## Mus musculus Acetyl-CoA acetyltransferase, cytosolic (Acat2) (entries 1 to 235 of 470)

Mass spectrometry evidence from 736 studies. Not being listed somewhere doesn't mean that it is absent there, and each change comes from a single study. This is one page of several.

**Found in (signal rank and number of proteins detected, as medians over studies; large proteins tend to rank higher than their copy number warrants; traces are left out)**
cortical neurons (Mus musculus with West Nile virus)	rank 91 of 4800 (1 study)
embryonic cerebral cortex	rank 210 of 6200 (2 studies, 130 to 300)
neural progenitor cells	rank 190 of 4600 (2 studies, 110 to 270)
neocortex	rank 230 of 5100 (1 study)
peripheral nerve	rank 180 of 2900 (1 study)
cultured hippocampal neurons	rank 230 of 4400 (1 study)
cortical neurons	rank 250 of 4900 (9 studies, middle half 160 to 340)
hippocampal neurons	rank 320 of 7300 (2 studies, 260 to 380)
liver	rank 260 of 4500 (87 studies, middle half 150 to 440)
NIH-3T3 cells	rank 280 of 4300 (9 studies, middle half 240 to 860)
epididymal white adipose tissue	rank 300 of 4800 (5 studies, 220 to 1600)
mixed forebrain culture	rank 260 of 3300 (1 study)
adipose tissue	rank 380 of 6500 (1 study)
sciatic nerve	rank 350 of 5500 (6 studies, 220 to 860)
C2C12 cells	rank 410 of 7200 (1 study)
retinal progenitor cells	rank 340 of 4700 (1 study)
cortical cultures (Mus musculus with Human alphaherpesvirus 1)	rank 330 of 4100 (1 study)
C2C12 myoblasts	rank 220 of 1700 (1 study)
subcutaneous white adipose tissue	rank 460 of 6900 (2 studies, 290 to 640)
neuroblastoma tumor	rank 520 of 8200 (2 studies, 500 to 540)
CT26 cells	rank 270 of 2100 (1 study)
visceral adipose tissue	rank 490 of 6300 (2 studies, 460 to 530)
intestinal organoids	rank 420 of 4600 (3 studies, 370 to 570)
cortico-hippocampal neurons	rank 390 of 3800 (1 study)
brown adipose tissue	rank 390 of 3800 (12 studies, middle half 280 to 470)
brainstem	rank 370 of 3300 (1 study)
iKras PDAC cells	rank 470 of 5100 (1 study)
subcutaneous adipose tissue	rank 510 of 6200 (2 studies, 450 to 580)
posterior presomitic mesoderm	rank 570 of 7400 (1 study)
somites	rank 590 of 7500 (1 study)
cancer-associated fibroblasts	rank 510 of 5500 (1 study)
3T3-L1 adipocytes	rank 380 of 3000 (1 study)
Hoxb8 progenitor cells	rank 490 of 4800 (1 study)
midbrain	rank 510 of 5100 (1 study)
pancreatic cancer organoids	rank 520 of 5100 (1 study)
anterior presomitic mesoderm	rank 640 of 7500 (1 study)
spinal cord neural stem cells	rank 570 of 5400 (1 study)
LM3 cells	rank 600 of 5800 (1 study)
spinal cord	rank 450 of 3300 (5 studies, 230 to 530)
pluripotent stem cells	rank 670 of 7000 (1 study)
spermatocytes	rank 680 of 7000 (1 study)
sperm	rank 590 of 4200 (3 studies, 320 to 830)
cortical cultures	rank 470 of 2700 (2 studies, 370 to 580)
primary neurons	rank 660 of 5000 (2 studies, 530 to 790)
neural stem cells	rank 570 of 3600 (4 studies, 370 to 800)
kidney	rank 640 of 4600 (26 studies, middle half 490 to 970)
pancreatic epithelial cells	rank 700 of 5400 (1 study)
blood progenitor cells	rank 880 of 8300 (1 study)
Ba/F3 cells	rank 690 of 4900 (3 studies, 670 to 1300)
kidney tubules	rank 790 of 6100 (2 studies, 730 to 850)
head	rank 770 of 5800 (1 study)
reprogrammed hepatocytes	rank 630 of 3800 (1 study)
gastruloids	rank 740 of 5000 (1 study)
cornea	rank 350 of 1100 (1 study)
pancreatic cancer cells	rank 890 of 7100 (1 study)
AML12 cells	rank 670 of 4100 (3 studies, 550 to 2300)
embryo head	rank 920 of 7400 (1 study)
cytotoxic T cells	rank 870 of 6600 (5 studies, 750 to 1100)
hypothalamus	rank 670 of 3900 (9 studies, middle half 510 to 910)
testis	rank 740 of 4800 (10 studies, middle half 620 to 1100)
primary hepatocytes	rank 760 of 4900 (2 studies, 250 to 1300)
inhibitory forebrain neurons	rank 670 of 3800 (1 study)
MEF cells	rank 790 of 5100 (1 study)
striatum	rank 760 of 4700 (11 studies, middle half 630 to 940)
tendon	rank 600 of 3000 (2 studies, 43 to 1200)
cortex	rank 730 of 4200 (3 studies, 550 to 1000)
BMA3.1A7 cells	rank 860 of 5500 (1 study)
CLU177 cells	rank 750 of 4100 (1 study)
gonadal white adipocytes	rank 1100 of 7600 (1 study)
dorsal root ganglion	rank 1100 of 7900 (3 studies, 820 to 1700)
alveolar type 2 cells	rank 740 of 3700 (1 study)
small cell lung cancer cells	rank 940 of 5700 (1 study)
Pfa1 cells	rank 790 of 4100 (1 study)
GT1-7 cells	rank 760 of 3700 (1 study)
calvarial osteoblasts	rank 870 of 4800 (1 study)
embryonic stem cells	rank 880 of 4900 (26 studies, middle half 710 to 1200)
Pfa1 embryonic fibroblasts	rank 560 of 1900 (1 study)
fibroblasts	rank 1000 of 6400 (2 studies, 590 to 1500)
aorta	rank 870 of 4400 (3 studies, 780 to 2000)
corpus callosum	rank 950 of 5100 (2 studies, 760 to 1100)
J774A.1 cells	rank 1000 of 5900 (1 study)
embryo	rank 1000 of 5700 (1 study)
kidney (Mus musculus with Mouse kidney parvovirus)	rank 610 of 2100 (1 study)
thymus	rank 1200 of 7800 (3 studies, 920 to 1600)
pulmonary artery smooth muscle cells	rank 640 of 2200 (1 study)
tail tendon	rank 650 of 2300 (1 study)
hepatocytes	rank 850 of 3900 (5 studies, 200 to 1700)
gonadal white adipose tissue	rank 440 of 1000 (1 study)
cerebellum	rank 820 of 3600 (9 studies, middle half 780 to 1000)
forepaw	rank 810 of 3500 (1 study)
N9 microglia	rank 1100 of 6300 (1 study)
CGR8 cells	rank 1100 of 6000 (1 study)
brain	rank 920 of 4400 (42 studies, middle half 740 to 1200)
renal proximal tubule cells	rank 630 of 2000 (1 study)
hippocampus	rank 890 of 4000 (44 studies, middle half 720 to 1100)
spinal cord stem cell cultures	rank 980 of 4900 (1 study)
BV-2 cells	rank 1100 of 6000 (5 studies, 860 to 1500)
distal colon	rank 1100 of 6000 (1 study)
paw skin	rank 1200 of 6900 (2 studies, 1100 to 1300)
mIMCD-3 cells	rank 1000 of 5100 (2 studies, 960 to 1100)
lung tumor	rank 1000 of 5000 (2 studies, 680 to 1300)
cerebral cortex	rank 970 of 4400 (16 studies, middle half 780 to 1200)
neural retina	rank 1100 of 6200 (2 studies, 1100 to 1200)
IMG microglial cells	rank 1300 of 7700 (2 studies, 1000 to 1500)
CD8+ T cells	rank 1200 of 6500 (15 studies, middle half 960 to 1600)
skin fibroblasts	rank 1100 of 5400 (1 study)
colon	rank 880 of 3400 (11 studies, middle half 770 to 1100)
cortical astrocytes	rank 1200 of 6500 (1 study)
forebrain excitatory neurons	rank 1000 of 4700 (1 study)
colon (Mus musculus with Citrobacter rodentium)	rank 1100 of 4700 (1 study)
MutuDC cells	rank 1200 of 6400 (1 study)
colonic mucus	rank 610 of 1500 (1 study)
embryonic fibroblasts	rank 1100 of 4800 (26 studies, middle half 920 to 1300)
retina	rank 1000 of 4400 (11 studies, middle half 920 to 1300)
granulosa cells	rank 890 of 3200 (1 study)
MPC3 cells	rank 800 of 2500 (1 study)
cardiac outflow tract	rank 1300 of 6200 (1 study)
cardiac endothelial cells	rank 740 of 2100 (1 study)
lung adenocarcinoma cells	rank 1200 of 5500 (1 study)
lung fibroblasts	rank 1400 of 7100 (1 study)
NCU10K cells	rank 980 of 3600 (1 study)
thoracic aorta	rank 1500 of 7900 (1 study)
lymph node fibroblastic reticular cells	rank 870 of 2800 (1 study)
lens	rank 920 of 3100 (2 studies, 890 to 960)
RAW264.7 cells	rank 1200 of 5100 (4 studies, 720 to 1700)
activated T cells	rank 800 of 2300 (1 study)
Th2 cells	rank 1400 of 7200 (2 studies, 840 to 2000)
CD4+ T cells	rank 1400 of 7100 (7 studies, 550 to 2800)
NSC-34 cells	rank 1300 of 6300 (1 study)
bone marrow inflammatory monocytes	rank 1400 of 6700 (1 study)
frontal cortex	rank 1100 of 4200 (3 studies, 720 to 1400)
cochlea	rank 610 of 1300 (1 study)
Hoxb8-derived neutrophils	rank 1100 of 3900 (1 study)
kidney cortex	rank 710 of 1700 (2 studies, 410 to 1000)
stomach	rank 1500 of 8000 (2 studies, 1200 to 1900)
Purkinje cells	rank 890 of 2600 (1 study)
mast cells	rank 1400 of 6600 (1 study)
lung	rank 1200 of 5000 (20 studies, middle half 1000 to 1700)
back skin	rank 1100 of 3600 (1 study)
kidney medullary cells	rank 1100 of 4200 (1 study)
spinal cord macrophages	rank 1600 of 8400 (1 study)
preMegE bone marrow progenitors	rank 1200 of 4200 (1 study)
pericytes	rank 1300 of 5000 (1 study)
activated B cells	rank 1600 of 7800 (2 studies, 1200 to 2000)
cortical projection neurons	rank 690 of 1400 (1 study)
prefrontal cortex	rank 1400 of 5700 (2 studies, 1100 to 1700)
preosteoclasts	rank 1400 of 5600 (1 study)
Y1 cells	rank 1100 of 3400 (1 study)
astrocytes	rank 1500 of 6400 (2 studies, 820 to 2200)
ovary	rank 1500 of 6900 (2 studies, 1400 to 1700)
cecum	rank 1200 of 4200 (1 study)
B16-F10 cells	rank 1600 of 7400 (1 study)
blood myeloid cells	rank 1500 of 6000 (1 study)
nucleus accumbens	rank 820 of 1900 (3 studies, 750 to 920)
dentate gyrus granule cell layer	rank 1200 of 3700 (1 study)
cerebrospinal fluid	rank 820 of 1800 (1 study)
kidney glomerulus	rank 1800 of 8800 (1 study)
bEnd.3 cells	rank 1400 of 5300 (2 studies, 1200 to 1600)
glomerulus	rank 1300 of 4200 (5 studies, 740 to 1700)
macrophages	rank 1400 of 5500 (2 studies, 1400 to 1500)
mammary tumor cells	rank 1000 of 2800 (2 studies, 630 to 1400)
bone marrow-derived macrophages	rank 1500 of 5600 (10 studies, middle half 1200 to 2000)
skin	rank 990 of 2600 (3 studies, 900 to 1400)
olfactory bulb	rank 1200 of 3600 (3 studies, 860 to 1800)
ileum	rank 1500 of 6100 (1 study)
type II pneumocytes	rank 790 of 1600 (1 study)
preCFU-E bone marrow progenitors	rank 1300 of 4400 (1 study)
C2C12 myotubes	rank 1200 of 3700 (4 studies, 390 to 1600)
proximal colon	rank 1600 of 5900 (1 study)
round spermatids	rank 1600 of 6100 (2 studies, 1500 to 1600)
intestine	rank 1600 of 6000 (4 studies, 1100 to 2100)
leukemia stem cells	rank 1600 of 6100 (2 studies, 1300 to 1800)
jejunum	rank 1500 of 5400 (3 studies, 1500 to 2400)
Paneth cells	rank 1400 of 4600 (1 study)
circle of Willis	rank 1300 of 4000 (1 study)
medial forebrain bundle	rank 780 of 1500 (1 study)
tear fluid	rank 730 of 1300 (2 studies, 690 to 780)
blood plasma	rank 770 of 1400 (3 studies, 630 to 1200)
motor cortex	rank 930 of 2100 (1 study)
dentate gyrus	rank 1300 of 3800 (2 studies, 1000 to 1500)
natural killer cells	rank 1400 of 4600 (2 studies, 770 to 2000)
γδT17 cells	rank 1600 of 6100 (1 study)
oocytes	rank 1200 of 3600 (4 studies, 840 to 1500)
spermatogonia	rank 1600 of 5900 (2 studies, 1100 to 2100)
T-cell blasts	rank 1300 of 4100 (1 study)
medial prefrontal cortex	rank 1000 of 2400 (1 study)
colon absorptive progenitor cells	rank 850 of 1600 (1 study)
naive CD8+ T cells	rank 1400 of 4700 (2 studies, 1100 to 1700)
lineage-negative bone marrow cells	rank 1300 of 4000 (1 study)
RIL-175 cells	rank 920 of 1900 (1 study)
Paneth cells (Mus musculus with Salmonella enterica)	rank 1400 of 4600 (1 study)
fetal liver HSPCs	rank 1300 of 3800 (1 study)
abscess interface (Mus musculus with Staphylococcus aureus)	rank 1000 of 2200 (1 study)
spleen T cells	rank 1200 of 3300 (1 study)
pre-B cells	rank 1200 of 3000 (2 studies, 1100 to 1300)
spleen	rank 1900 of 7800 (8 studies, middle half 1400 to 2100)
right atrium	rank 1600 of 5500 (1 study)
late 2-cell embryo	rank 1600 of 5200 (2 studies)
immortalized bone marrow-derived macrophages	rank 1500 of 4400 (5 studies, 770 to 1500)
hippocampal CA pyramidal cell layer	rank 1400 of 3800 (1 study)
intestinal epithelial cells	rank 1900 of 7300 (1 study)
tenocytes	rank 1800 of 6200 (1 study)
submandibular gland	rank 1400 of 3900 (1 study)
AML cells	rank 1700 of 5600 (1 study)
cultured microglia	rank 1900 of 7000 (1 study)
saliva	rank 1200 of 2700 (1 study)
hippocampal slice culture	rank 970 of 1800 (1 study)
TtT/GF cells	rank 1000 of 2000 (1 study)
pancreas	rank 1900 of 7000 (3 studies, 1100 to 2700)
forebrain	rank 1600 of 4700 (2 studies, 670 to 2500)
colon secretory progenitor cells	rank 790 of 1100 (1 study)
small intestine	rank 2000 of 6900 (1 study)
immortalized macrophages	rank 1400 of 3400 (2 studies, 1300 to 1400)
marginal zone B cells	rank 1700 of 4900 (1 study)
splenic marginal zone B cells	rank 1700 of 4900 (1 study)
colon enterocytes	rank 920 of 1500 (1 study)
B cells	rank 2000 of 6800 (2 studies, 1800 to 2100)
late 1-cell embryo	rank 1700 of 5200 (2 studies, 1600 to 1900)
bone marrow	rank 1800 of 5800 (2 studies, 1500 to 2200)
blastocyst	rank 1600 of 4400 (3 studies, 980 to 1900)
colon crypt stem cells	rank 970 of 1600 (1 study)
sublingual gland	rank 1500 of 3900 (1 study)
Neuro-2a cells	rank 2000 of 6900 (3 studies, 1300 to 2100)
spleen B cells	rank 1900 of 5900 (2 studies, 1700 to 2100)
Hepa 1-6 cells	rank 1900 of 6100 (2 studies, 1600 to 2200)
bone marrow pro/pre-B cells	rank 1600 of 4200 (1 study)
suprachiasmatic nucleus	rank 960 of 1500 (1 study)
full-grown oocytes	rank 1400 of 3400 (1 study)
MIN6 cells	rank 1900 of 5600 (2 studies, 1400 to 2300)
bone marrow-derived dendritic cells (Mus musculus with Murine coronavirus)	rank 1300 of 2600 (1 study)
prostate	rank 1400 of 3100 (2 studies, 1200 to 1600)
ventral tegmental area	rank 1500 of 3200 (1 study)
MII oocytes	rank 1900 of 5200 (2 studies, 1800 to 1900)
soleus muscle	rank 1700 of 4500 (6 studies, 1200 to 3200)
caudate putamen	rank 1000 of 1500 (1 study)